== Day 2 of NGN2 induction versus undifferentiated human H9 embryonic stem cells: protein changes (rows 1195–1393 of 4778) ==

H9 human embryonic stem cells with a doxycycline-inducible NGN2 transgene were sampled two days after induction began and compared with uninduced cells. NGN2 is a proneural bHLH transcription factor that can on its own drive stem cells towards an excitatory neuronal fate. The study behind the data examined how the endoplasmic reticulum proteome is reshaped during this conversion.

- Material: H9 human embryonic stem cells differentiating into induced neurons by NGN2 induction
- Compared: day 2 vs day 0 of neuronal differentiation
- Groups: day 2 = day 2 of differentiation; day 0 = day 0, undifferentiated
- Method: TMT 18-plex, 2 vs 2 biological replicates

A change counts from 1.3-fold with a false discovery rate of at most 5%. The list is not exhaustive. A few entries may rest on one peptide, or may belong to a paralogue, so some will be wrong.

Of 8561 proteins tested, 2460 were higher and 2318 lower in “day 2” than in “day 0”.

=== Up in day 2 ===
- TMEM132A (Transmembrane protein 132A)	2.5x, 2/2 agree, q=1e-06
- EVI5 (Ecotropic viral integration site 5 protein homolog)	2.5x, 2/2 agree, q=5e-07
- ME3 (NADP-dependent malic enzyme, mitochondrial)	2.5x, 2/2 agree, q=2e-06
- HSPA12B (Heat shock 70 kDa protein 12B)	2.5x, 2/2 agree, q=4e-06
- ANXA6 (Annexin A6)	2.5x, 2/2 agree, q=5e-07
- FBXO10 (F-box only protein 10)	2.5x, 2/2 agree, q=1e-06
- PSD3 (PH and SEC7 domain-containing protein 3)	2.5x, 2/2 agree, q=4e-06
- MTCL2 (Microtubule cross-linking factor 2)	2.5x, 2/2 agree, q=5e-07
- STS (Steryl-sulfatase)	2.5x, 2/2 agree, q=1e-05
- KLHDC10 (Kelch domain-containing protein 10)	2.5x, 2/2 agree, q=0.0001
- PCDH9 (Protocadherin-9)	2.5x, 2/2 agree, q=4e-05
- ECM1 (Extracellular matrix protein 1)	2.5x, 2/2 agree, q=8e-05
- PRAF2 (PRA1 family protein 2)	2.5x, 2/2 agree, q=1e-05
- MSI1 (RNA-binding protein Musashi homolog 1)	2.5x, 2/2 agree, q=5e-07
- SSBP4 (Single-stranded DNA-binding protein 4)	2.5x, 2/2 agree, q=7e-05
- SMTNL2 (Smoothelin-like protein 2)	2.5x, 2/2 agree, q=6e-05
- CLTB (Clathrin light chain B)	2.5x, 2/2 agree, q=2e-05
- DCX (Neuronal migration protein doublecortin)	2.5x, 2/2 agree, q=0.0002
- ZFPM1 (Zinc finger protein ZFPM1)	2.5x, 2/2 agree, q=0.0001
- ZNF76 (Zinc finger protein 76)	2.5x, 2/2 agree, q=7e-06
- GPCPD1 (Glycerophosphocholine phosphodiesterase GPCPD1)	2.5x, 2/2 agree, q=8e-07
- BCR (Breakpoint cluster region protein)	2.5x, 2/2 agree, q=6e-07
- TMTC2 (Protein O-mannosyl-transferase TMTC2)	2.5x, 2/2 agree, q=0.0002
- WLS (Protein wntless homolog)	2.5x, 2/2 agree, q=1e-05
- VASN (Vasorin)	2.5x, 2/2 agree, q=1e-06
- DPY19L4 (Probable C-mannosyltransferase DPY19L4)	2.4x, 2/2 agree, q=0.0001
- PLEKHG5 (Pleckstrin homology domain-containing family G member 5)	2.4x, 2/2 agree, q=2e-06
- POMT2 (Protein O-mannosyl-transferase 2)	2.4x, 2/2 agree, q=6e-06
- CADPS (Calcium-dependent secretion activator 1)	2.4x, 2/2 agree, q=6e-07
- ZSCAN20 (Zinc finger and SCAN domain-containing protein 20)	2.4x, 2/2 agree, q=8e-05
- ACTA1 (Actin, alpha skeletal muscle)	2.4x, 2/2 agree, q=6e-07
- GPR108 (Protein GPR108)	2.4x, 2/2 agree, q=8e-06
- SIPA1L3 (Signal-induced proliferation-associated 1-like protein 3)	2.4x, 2/2 agree, q=1e-06
- ALG10B (Dol-P-Glc:Glc(2)Man(9)GlcNAc(2)-PP-Dol alpha-1,2-glucosyltransferase)	2.4x, 2/2 agree, q=2e-05
- PLA2G6 (85/88 kDa calcium-independent phospholipase A2)	2.4x, 2/2 agree, q=0.0002
- LAMP2 (Lysosome-associated membrane glycoprotein 2)	2.4x, 2/2 agree, q=2e-06
- PLCD3 (1-phosphatidylinositol 4,5-bisphosphate phosphodiesterase delta-3)	2.4x, 2/2 agree, q=6e-07
- IRAG1 (Inositol 1,4,5-triphosphate receptor associated 1)	2.4x, 2/2 agree, q=8e-05
- STARD10 (START domain-containing protein 10)	2.4x, 2/2 agree, q=7e-06
- AKR1C1 (Aldo-keto reductase family 1 member C1)	2.4x, 2/2 agree, q=4e-06
- ATG12 (Ubiquitin-like protein ATG12)	2.4x, 2/2 agree, q=0.001
- ABCB10 (ATP-binding cassette sub-family B member 10, mitochondrial)	2.4x, 2/2 agree, q=2e-06
- DERA (Deoxyribose-phosphate aldolase)	2.4x, 2/2 agree, q=6e-07
- ATM (Serine-protein kinase ATM)	2.4x, 2/2 agree, q=6e-07
- CAT (Catalase)	2.4x, 2/2 agree, q=0.02
- EPHB2 (Ephrin type-B receptor 2)	2.4x, 2/2 agree, q=6e-07
- SOX6 (Transcription factor SOX-6)	2.4x, 2/2 agree, q=2e-05
- CNRIP1 (CB1 cannabinoid receptor-interacting protein 1)	2.4x, 2/2 agree, q=1e-05
- OSBPL6 (Oxysterol-binding protein-related protein 6)	2.4x, 2/2 agree, q=1e-06
- BEND5 (BEN domain-containing protein 5)	2.4x, 2/2 agree, q=3e-05
- APBA2 (Amyloid-beta A4 precursor protein-binding family A member 2)	2.4x, 2/2 agree, q=1e-06
- SYT7 (Synaptotagmin-7)	2.4x, 2/2 agree, q=3e-05
- KDM4B (Lysine-specific demethylase 4B)	2.4x, 2/2 agree, q=1e-05
- FUT11 (GDP-fucose protein O-fucosyltransferase 4)	2.4x, 2/2 agree, q=4e-06
- TBC1D20 (TBC1 domain family member 20)	2.4x, 2/2 agree, q=2e-06
- ZC3HAV1L (Zinc finger CCCH-type antiviral protein 1-like)	2.4x, 2/2 agree, q=4e-05
- PELI2 (E3 ubiquitin-protein ligase pellino homolog 2)	2.4x, 2/2 agree, q=1e-06
- NSF (Vesicle-fusing ATPase)	2.4x, 2/2 agree, q=6e-07
- GPD1L (Glycerol-3-phosphate dehydrogenase 1-like protein)	2.4x, 2/2 agree, q=1e-05
- PLOD2 (Procollagen-lysine,2-oxoglutarate 5-dioxygenase 2)	2.4x, 2/2 agree, q=1e-06
- DAP (Death-associated protein 1)	2.4x, 2/2 agree, q=7e-06
- COLGALT2 (Procollagen galactosyltransferase 2)	2.4x, 2/2 agree, q=4e-06
- FLVCR1 (Choline/ethanolamine transporter FLVCR1)	2.4x, 2/2 agree, q=2e-05
- PKM (Pyruvate kinase PKM)	2.4x, 2/2 agree, q=6e-07
- TTC7A (Tetratricopeptide repeat protein 7A)	2.4x, 2/2 agree, q=6e-05
- ERO1B (ERO1-like protein beta)	2.4x, 2/2 agree, q=9e-05
- CTSB (Cathepsin B)	2.4x, 2/2 agree, q=6e-07
- FHOD3 (FH1/FH2 domain-containing protein 3)	2.4x, 2/2 agree, q=3e-06
- HSPA1B (Heat shock 70 kDa protein 1B)	2.4x, 2/2 agree, q=9e-07
- TPST1 (Protein-tyrosine sulfotransferase 1)	2.4x, 2/2 agree, q=1e-06
- SDC2 (Syndecan-2)	2.4x, 2/2 agree, q=0.0001
- C2CD2L (Phospholipid transfer protein C2CD2L)	2.4x, 2/2 agree, q=7e-06
- FABP3 (Fatty acid-binding protein, heart)	2.4x, 2/2 agree, q=7e-07
- PALLD (Palladin)	2.4x, 2/2 agree, q=7e-07
- APMAP (Adipocyte plasma membrane-associated protein)	2.4x, 2/2 agree, q=7e-07
- GAMT (Guanidinoacetate N-methyltransferase)	2.4x, 2/2 agree, q=4e-06
- ASRGL1 (Isoaspartyl peptidase/L-asparaginase)	2.3x, 2/2 agree, q=1e-06
- TRIM9 (E3 ubiquitin-protein ligase TRIM9)	2.3x, 2/2 agree, q=8e-05
- GALNT11 (Polypeptide N-acetylgalactosaminyltransferase 11)	2.3x, 2/2 agree, q=2e-05
- POTEI (POTE ankyrin domain family member I)	2.3x, 2/2 agree, q=1e-06
- LIN7A (Protein lin-7 homolog A)	2.3x, 2/2 agree, q=6e-05
- FOXP4 (Forkhead box protein P4)	2.3x, 2/2 agree, q=1e-06
- RAB27A (Ras-related protein Rab-27A)	2.3x, 2/2 agree, q=2e-06
- APPL2 (DCC-interacting protein 13-beta)	2.3x, 2/2 agree, q=3e-06
- FKBP14 (Peptidyl-prolyl cis-trans isomerase FKBP14)	2.3x, 2/2 agree, q=1e-05
- TM7SF2 (Delta(14)-sterol reductase TM7SF2)	2.3x, 2/2 agree, q=4e-05
- EDEM3 (ER degradation-enhancing alpha-mannosidase-like protein 3)	2.3x, 2/2 agree, q=7e-07
- AIF1L (Allograft inflammatory factor 1-like)	2.3x, 2/2 agree, q=3e-06
- MYH1 (Myosin-1)	2.3x, 2/2 agree, q=0.0002
- MIER3 (Mesoderm induction early response protein 3)	2.3x, 2/2 agree, q=1e-05
- LRRC28 (Leucine-rich repeat-containing protein 28)	2.3x, 2/2 agree, q=2e-05
- NUCB2 (Nucleobindin-2)	2.3x, 2/2 agree, q=9e-07
- CTNS (Cystinosin)	2.3x, 2/2 agree, q=5e-06
- MICALL1 (MICAL-like protein 1)	2.3x, 2/2 agree, q=7e-07
- PI4KA (Phosphatidylinositol 4-kinase alpha)	2.3x, 2/2 agree, q=7e-07
- SLC25A52 (Mitochondrial nicotinamide adenine dinucleotide transporter SLC25A52)	2.3x, 2/2 agree, q=2e-05
- FBXO4 (F-box only protein 4)	2.3x, 2/2 agree, q=1e-05
- SCARF2 (Scavenger receptor class F member 2)	2.3x, 2/2 agree, q=0.0001
- NDRG2 (Protein NDRG2)	2.3x, 2/2 agree, q=4e-06
- NAGK (N-acetyl-D-glucosamine kinase)	2.3x, 2/2 agree, q=7e-07

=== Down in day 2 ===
- NFAT5 (Nuclear factor of activated T-cells 5)	2.1x, 2/2 agree, q=3e-05
- SLC20A1 (Sodium-dependent phosphate transporter 1)	2.1x, 2/2 agree, q=4e-06
- RAD54L (DNA repair and recombination protein RAD54-like)	2.1x, 2/2 agree, q=2e-05
- KIF1C (Kinesin-like protein KIF1C)	2.1x, 2/2 agree, q=1e-06
- UBN2 (Ubinuclein-2)	2.1x, 2/2 agree, q=0.007
- PSIP1 (PC4 and SFRS1-interacting protein)	2.1x, 2/2 agree, q=6e-06
- WDR35 (WD repeat-containing protein 35)	2.1x, 2/2 agree, q=1e-06
- SLC2A1 (Solute carrier family 2, facilitated glucose transporter member 1)	2.1x, 2/2 agree, q=2e-06
- TRMT1 (tRNA (guanine(26)-N(2))-dimethyltransferase)	2.1x, 2/2 agree, q=4e-06
- IRF2 (Interferon regulatory factor 2)	2.1x, 2/2 agree, q=0.0003
- SLC7A3 (Cationic amino acid transporter 3)	2.1x, 2/2 agree, q=2e-06
- NUP85 (Nuclear pore complex protein Nup85)	2.1x, 2/2 agree, q=9e-06
- PCDH18 (Protocadherin-18)	2.1x, 2/2 agree, q=2e-05
- FKBP11 (Peptidyl-prolyl cis-trans isomerase FKBP11)	2.1x, 2/2 agree, q=4e-06
- CHERP (Calcium homeostasis endoplasmic reticulum protein)	2.1x, 2/2 agree, q=1e-06
- MNS1 (Meiosis-specific nuclear structural protein 1)	2.1x, 2/2 agree, q=0.0005
- RNPS1 (RNA-binding protein with serine-rich domain 1)	2.1x, 2/2 agree, q=1e-06
- ARHGEF40 (Rho guanine nucleotide exchange factor 40)	2.1x, 2/2 agree, q=2e-06
- DDX52 (Probable ATP-dependent RNA helicase DDX52)	2.1x, 2/2 agree, q=1e-06
- TNIK (TRAF2 and NCK-interacting protein kinase)	2.1x, 2/2 agree, q=1e-06
- PLXNB1 (Plexin-B1)	2.1x, 2/2 agree, q=1e-06
- PPAN (Suppressor of SWI4 1 homolog)	2.1x, 2/2 agree, q=0.0004
- TIMM13 (Mitochondrial import inner membrane translocase subunit Tim13)	2.1x, 2/2 agree, q=5e-06
- SRFBP1 (Serum response factor-binding protein 1)	2.1x, 2/2 agree, q=4e-05
- CD109 (CD109 antigen)	2.1x, 2/2 agree, q=5e-06
- TK1 (Thymidine kinase, cytosolic)	2.1x, 2/2 agree, q=1e-06
- NINL (Ninein-like protein)	2.1x, 2/2 agree, q=7e-05
- TTC39C (Tetratricopeptide repeat protein 39C)	2.1x, 2/2 agree, q=2e-06
- RIMS4 (Regulating synaptic membrane exocytosis protein 4)	2.1x, 2/2 agree, q=6e-06
- DDX23 (Probable ATP-dependent RNA helicase DDX23)	2.1x, 2/2 agree, q=1e-06
- SDC4 (Syndecan-4)	2.1x, 2/2 agree, q=2e-05
- OSBPL10 (Oxysterol-binding protein-related protein 10)	2.1x, 2/2 agree, q=1e-06
- TWNK (Twinkle mtDNA helicase)	2.1x, 2/2 agree, q=7e-06
- DCTPP1 (dCTP pyrophosphatase 1)	2.1x, 2/2 agree, q=5e-06
- EMG1 (Ribosomal RNA small subunit methyltransferase NEP1)	2.1x, 2/2 agree, q=0.0005
- ZNF607 (Zinc finger protein 607)	2.1x, 2/2 agree, q=3e-05
- ACACA (Acetyl-CoA carboxylase 1)	2.1x, 2/2 agree, q=1e-06
- TRIM56 (E3 ubiquitin-protein ligase TRIM56)	2.1x, 2/2 agree, q=1e-06
- PUS1 (Pseudouridylate synthase 1 homolog)	2.1x, 2/2 agree, q=1e-06
- AKNA (Microtubule organization protein AKNA)	2.1x, 2/2 agree, q=4e-06
- THAP4 (Peroxynitrite isomerase THAP4)	2.1x, 2/2 agree, q=2e-06
- GTF2H1 (General transcription factor IIH subunit 1)	2.1x, 2/2 agree, q=3e-06
- HSP90AB1 (Heat shock protein HSP 90-beta)	2.1x, 2/2 agree, q=3e-06
- NSA2 (Ribosome biogenesis protein NSA2 homolog)	2.1x, 2/2 agree, q=1e-05
- SQSTM1 (Sequestosome-1)	2.1x, 2/2 agree, q=7e-06
- BUD13 (BUD13 homolog)	2.1x, 2/2 agree, q=7e-06
- CHAF1A (Chromatin assembly factor 1 subunit A)	2x, 2/2 agree, q=1e-05
- RPL21 (Large ribosomal subunit protein eL21)	2x, 2/2 agree, q=1e-06
- CARMIL2 (Capping protein, Arp2/3 and myosin-I linker protein 2)	2x, 2/2 agree, q=4e-06
- MIDN (Midnolin)	2x, 2/2 agree, q=0.0002
- SEMA4D (Semaphorin-4D)	2x, 2/2 agree, q=4e-06
- ZNF195 (Zinc finger protein 195)	2x, 2/2 agree, q=4e-06
- MIDEAS (Mitotic deacetylase-associated SANT domain protein)	2x, 2/2 agree, q=0.0001
- NIBAN2 (Protein Niban 2)	2x, 2/2 agree, q=1e-06
- DALRD3 (DALR anticodon-binding domain-containing protein 3)	2x, 2/2 agree, q=1e-06
- RCC2 (Protein RCC2)	2x, 2/2 agree, q=1e-06
- GPC3 (Glypican-3)	2x, 2/2 agree, q=4e-05
- SLC27A2 (Long-chain fatty acid transport protein 2)	2x, 2/2 agree, q=1e-05
- RCL1 (RNA 3'-terminal phosphate cyclase-like protein)	2x, 2/2 agree, q=1e-06
- MMTAG2 (Multiple myeloma tumor-associated protein 2)	2x, 2/2 agree, q=5e-06
- MRM1 (rRNA methyltransferase 1, mitochondrial)	2x, 2/2 agree, q=6e-06
- KIF23 (Kinesin-like protein KIF23)	2x, 2/2 agree, q=1e-06
- ADAT2 (tRNA-specific adenosine deaminase 2)	2x, 2/2 agree, q=6e-05
- GAS6 (Growth arrest-specific protein 6)	2x, 2/2 agree, q=4e-05
- ANKZF1 (tRNA endonuclease ANKZF1)	2x, 2/2 agree, q=7e-06
- MAGED4 (Melanoma-associated antigen D4)	2x, 2/2 agree, q=7e-06
- ARMCX5 (Armadillo repeat-containing X-linked protein 5)	2x, 2/2 agree, q=2e-05
- ADNP2 (Activity-dependent neuroprotector homeobox protein 2)	2x, 2/2 agree, q=4e-06
- UGP2 (UTP--glucose-1-phosphate uridylyltransferase)	2x, 2/2 agree, q=2e-06
- ZNF48 (Zinc finger protein 48)	2x, 2/2 agree, q=6e-05
- UTP14A (U3 small nucleolar RNA-associated protein 14 homolog A)	2x, 2/2 agree, q=5e-06
- DNAJC2 (DnaJ homolog subfamily C member 2)	2x, 2/2 agree, q=2e-06
- VCL (Vinculin)	2x, 2/2 agree, q=2e-06
- TMEM67 (Meckelin)	2x, 2/2 agree, q=8e-05
- NOB1 (RNA-binding protein NOB1)	2x, 2/2 agree, q=2e-06
- CRYBG1 (Beta/gamma crystallin domain-containing protein 1)	2x, 2/2 agree, q=6e-06
- NIFK (MKI67 FHA domain-interacting nucleolar phosphoprotein)	2x, 2/2 agree, q=2e-06
- MAP4K3 (Mitogen-activated protein kinase kinase kinase kinase 3)	2x, 2/2 agree, q=2e-06
- RAB34 (Ras-related protein Rab-34)	2x, 2/2 agree, q=2e-06
- TAP2 (Antigen peptide transporter 2)	2x, 2/2 agree, q=2e-06
- UTP11 (Probable U3 small nucleolar RNA-associated protein 11)	2x, 2/2 agree, q=4e-05
- ZNF622 (Cytoplasmic 60S subunit biogenesis factor ZNF622)	2x, 2/2 agree, q=2e-06
- RANBP2 (E3 SUMO-protein ligase RanBP2)	2x, 2/2 agree, q=5e-06
- ALCAM (CD166 antigen)	2x, 2/2 agree, q=2e-06
- NAP1L3 (Nucleosome assembly protein 1-like 3)	2x, 2/2 agree, q=3e-05
- BRMS1 (Breast cancer metastasis-suppressor 1)	2x, 2/2 agree, q=1e-05
- TFB1M (Dimethyladenosine transferase 1, mitochondrial)	2x, 2/2 agree, q=4e-06
- AHCTF1 (Protein ELYS)	2x, 2/2 agree, q=2e-06
- DNMT3A (DNA (cytosine-5)-methyltransferase 3A)	2x, 2/2 agree, q=2e-06
- ERCC6L (DNA excision repair protein ERCC-6-like)	2x, 2/2 agree, q=2e-06
- PWP2 (Periodic tryptophan protein 2 homolog)	2x, 2/2 agree, q=2e-06
- TLK1 (Serine/threonine-protein kinase tousled-like 1)	2x, 2/2 agree, q=9e-05
- CRABP1 (Cellular retinoic acid-binding protein 1)	2x, 2/2 agree, q=2e-06
- ARHGEF9 (Rho guanine nucleotide exchange factor 9)	2x, 2/2 agree, q=6e-05
- RTKN (Rhotekin)	2x, 2/2 agree, q=3e-06
- CAPN6 (Calpain-6)	2x, 2/2 agree, q=2e-06
- N4BP2 (NEDD4-binding protein 2)	2x, 2/2 agree, q=2e-06
- PALM3 (Paralemmin-3)	2x, 2/2 agree, q=2e-06
- ARHGAP12 (Rho GTPase-activating protein 12)	2x, 2/2 agree, q=2e-06